== crml-1, CARMIL (Capping, ARp2/3, Myosin I Linker protein) homolog in Caenorhabditis elegans ==

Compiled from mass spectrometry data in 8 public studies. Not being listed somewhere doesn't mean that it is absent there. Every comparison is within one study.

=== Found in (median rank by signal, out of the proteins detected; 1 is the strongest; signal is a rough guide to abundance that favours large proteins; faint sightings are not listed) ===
* embryo — #1200 of 1900 (1 study)
* whole animal — #3300 of 6000 (1 study)
* whole body — #3300 of 5100 (2 studies, 3000 to 3500)
* whole organism — #3600 of 5300 (1 study)

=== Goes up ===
* day 6 vs day 0, wild type [insoluble protein aggregates from Caenorhabditis elegans]: 2.7-fold (n=3)
* day 5 vs day 1 of adulthood, wild type [whole adult C. elegans worms]: 2.8-fold (n=4)
* adult day 12 vs adult day 2, both control RNAi [whole adult Caenorhabditis elegans worms fed E. coli HT115]: 1.7-fold (n=5)

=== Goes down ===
* added Sip1 vs no added chaperone [insoluble fraction of lysate from non-synchronized hsp-17 deletion Caenorhabditis elegans heated at 37 °C]: 1.9-fold (n=4)